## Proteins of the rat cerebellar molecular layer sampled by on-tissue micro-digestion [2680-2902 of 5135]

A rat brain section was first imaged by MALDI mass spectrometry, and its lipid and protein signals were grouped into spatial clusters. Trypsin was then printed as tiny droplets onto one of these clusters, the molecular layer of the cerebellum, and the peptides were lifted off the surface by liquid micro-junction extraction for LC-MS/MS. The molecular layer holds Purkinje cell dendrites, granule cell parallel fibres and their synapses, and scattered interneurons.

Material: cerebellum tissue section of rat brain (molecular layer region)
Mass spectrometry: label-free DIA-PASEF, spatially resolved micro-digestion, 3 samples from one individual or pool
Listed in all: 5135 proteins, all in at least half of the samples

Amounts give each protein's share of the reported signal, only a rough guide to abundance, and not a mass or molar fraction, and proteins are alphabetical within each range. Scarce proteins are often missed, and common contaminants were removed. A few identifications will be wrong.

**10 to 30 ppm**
Abhd4 [A0A8I6ADA8]
Abtb3 [D3Z9Y5]
Acta1 [P68136]
Actr10 [Q5M9F7]
Acy1a [Q6AYS7]
Afdn [O35889]
Agap2 [Q8CGU4]
Agpat4 [Q924S1]
Akap1 [O88884]
Aldh7a1 [Q64057]
Ampd3 [O09178]
Ankfy1 [A0A8I5Y6Q8]
Ankrd46 [Q76K24]
Arfgap3 [Q4KLN7]
Arfip1 [Q9JHU5]
Arhgap23 [A0A8I6AMV0]
Arhgap35 [P81128]
Arhgef12 [A0A0G2K860]
Arhgef18 [A0A8I5ZLL3]
Arhgef2 [Q5FVC2]
Asap1 [Q1AAU6]
Asap2 [A0A8I6GLF1]
Asl [P20673]
Aspscr1 [A0A8I6A665]
Atrx [A0A0G2JXZ3]
Bltp3b [A0A8I5Y0N1]
Camk1 [Q63450]
Cand2 [Q9R0L4]
Capns1 [Q64537]
Cc2d1a [Q66HA5]
Ccdc136 [A0A8I5ZKP3]
Ccdc177 [D4A8V2]
Cdk18 [O35832]
Cdv3 [Q5XIM5]
Chkb [O54783]
Clip3 [A6J9W1]
Clvs2 [A6JUQ6]
Coq10a [A0A0G2JYY6]
Cpeb3 [A0A8I5Y6H1]
Cryl1 [Q811X6]
Cspg4 [Q00657]
Ctnna3 [A0A0G2JX81]
Ctnnbl1 [Q4V8K2]
Cul2 [A0A8I6G8I6]
Custos [Q5I034]
Cxxc5 [Q5XIQ3]
Ddhd1 [A0A8I6ADX7]
Ddx21 [Q3B8Q1]
Denr [B0BNB2]
Dhrs7b [Q5RJY4]
Dis3l2 [A0A0G2K6W6]
Dmxl1 [A0A8I5ZU67]
Dock4 [A0A8I5ZNR8]
Dpf2 [A6HZB0]
Dyrk1a [Q63470]
Ecpas [A0A8I5ZR65]
Eef1e1 [A0A8I6AE61]
Ehd2 [Q4V8H8]
Eif2a [A0A8I6GH40]
Eif2b5 [Q64350]
Eif5b [B2GUV7]
Elp3 [A0A8I6A114]
Emc10 [Q6AYH6]
Emc3 [Q5U2V8]
Emc4 [A6HP48]
Emc7 [A6HP51]
Epn2 [Q9Z1Z3]
Esyt1 [Q9Z1X1]
Esyt2 [A0A8I6A660]
Evl [O08719]
Fat1 [A0A0G2K5L1]
Fdps [P05369]
Fmnl1 [A0A8I6A0N3]
Fn3k [D3ZZU8]
Gaa [Q6P7A9]
Gabrd [P18506]
Gng14 [D3ZVY9]
Gpr162 [A6ILM5]
Grip2 [Q9WTW1]
Grm4 [P31423]
Gstk1 [P24473]
Gstt3 [A0A8I5ZLR0]
Habp4 [A1L1K8]
Hax1 [Q7TSE9]
Hdhd3 [A0A8I6AQS2]
Hebp2 [A6JPA3]
Hmgcs1 [P17425]
Hspa1a/Hspa1b [P0DMW0]
Hspb1 [P42930]
Ide [P35559]
Inpp5b [F1LP71]
Inpp5k [A0A0G2K2Z2]
Ipo9 [A6ICF3]
Iqsec3 [Q76M68]
Itih4 [F7EYF5]
Katnal1 [Q5XIK7]
Kifbp [Q4G074]
Lactb [A6KEZ7]
Lamtor3 [Q5U204]
Lgi2 [B5DF14]
Lin7c [Q792I0]
Lmbrd2 [A6KGJ3]
Lrp2 [P98158]
Magi2 [O88382]
Man2c1 [P21139]
Mbnl2 [F2Z3T4]
Mcee [A0A8I6AMQ5]
Mecr [Q9Z311]
Mef2a [Q2MJT0]
Metap2 [P38062]
Mob1a [Q3T1J9]
Mob4 [Q9QYW3]
Mocs3 [A6JXP5]
Msrb2 [Q4FZX5]
Msto1 [A6J6A9]
Mtarc2 [O88994]
Mtmr1 [A0A0G2JUZ0]
Mtus2 [A0A0G2K4U7]
Mybbp1a [O35821]
Naa35 [Q6DKG0]
Nars2 [A0A0G2K7D7]
Ndel1 [Q78PB6]
Ndufaf3 [O08776]
Ndufaf4 [Q9NQR8]
Nebl [A0A8I5ZZ91]
Nf1 [P97526]
Nfia [P09414]
Nhlrc2 [A0A8I6APX7]
Nid2 [B5DFC9]
Nrcam [P97686]
Nubp2 [Q68FS1]
Nup155 [P37199]
Nup58 [P70581]
Otud7a [D4ABZ4]
Oxnad1 [A0A0G2K466]
Papss1 [A0A0G2K0L0]
Parp1 [P27008]
Pdlim5 [Q62920]
Pdxdc1 [A0A1W2Q6L1]
Pdzd8 [A6JI84]
Pex5 [Q2M2R8]
Phactr2 [P62025]
Phkb [A6KDC6]
Pik3r4 [P0C0R5]
Pld3 [Q5FVH2]
Pnpla8 [D3ZRC4]
Polr2b [A6JCV0]
Ppp1r16b [D4AA72]
Ppp6c [Q64620]
Ppp6r3 [F1MAH5]
Prkci [F1M7Y5]
Prmt8 [A6ILY6]
Prp4k [Q5RKH1]
Prr36 [D3ZUH5]
Prrc1 [Q3T1I4]
Psme2 [Q63798]
Ptges2 [A6JU62]
Ptp4a2 [Q6P9X4]
Ptpn12 [A6K5C4]
Rab12 [P35284]
Rab21 [Q6AXT5]
Rab33a [A6JMQ7]
Ralgdsl3 [A6JNW8]
rCG_53689 [A6JAE4]
rCG_63605 [A6JMS8]
Rilpl1 [D3ZUQ0]
Rims4 [Q8CIX1]
Rnf123 [D3ZXK7]
Rp2 [A6JZU0]
Rprd1a [D4AAU4]
Rptor [A0A8I6ANV2]
Rragc [Q0D2L6]
Rsf1 [A0A8I6GKD6]
Sacs [A0A8I6ATI0]
Sardh [Q64380]
Sart1 [Q5XIW8]
Scpep1 [Q920A6]
Sdcbp [Q9JI92]
Sec11c [Q9WTR7]
Sec24a [A6HE75]
Sh2b1 [Q62985]
Skic3 [D3ZL50]
Slc14a1 [P97689]
Slc25a20 [P97521]
Slc4a8 [Q6RVG2]
Snap23 [O70377]
Spast [B2RYN7]
Spcs1 [A6KG15]
Srp54 [Q6AYB5]
Srp72 [A0A8I5ZUX3]
Srsf6 [G3V6S8]
Ssrp1 [Q04931]
Strap [Q5XIG8]
Strbp [Q9JKU6]
Stxbp3 [A0A8I6AMM9]
Sub1 [Q63396]
Supt16h [A0A8I6GJV6]
Svop [Q9Z2I7]
Tbcc [B2GUZ7]
Tbce [Q5FVQ9]
Thumpd1 [Q5M943]
Tle3 [Q9JIT3]
Tmem205 [A6JNV5]
Trim46 [A0A0G2JXN2]
Trim67 [D3ZTX1]
Trpc3 [Q9JMI9]
Ttc9c [Q6P5P3]
U2surp [A0A8I5ZXP5]
Uba6 [A6JCR8]
Urod [A0A9K3Y7K6]
Usp24 [A0A8I6A2B7]
Usp8 [A6HPZ0]
Washc1 [B2RYF7]
Washc2 [Q80X08]
Wdr44 [Q9R037]
Xkr7 [Q5GH56]
Xrn2 [A0A8I5ZUU8]
Zbtb7a [Q9QZ48]
Zfp207 [Q498C9]
Zfp638 [A0A8I6AN40]
Zfyve19 [A0A8I6GL48]
Zmpste24 [A6IS04]
Zranb2 [O35986]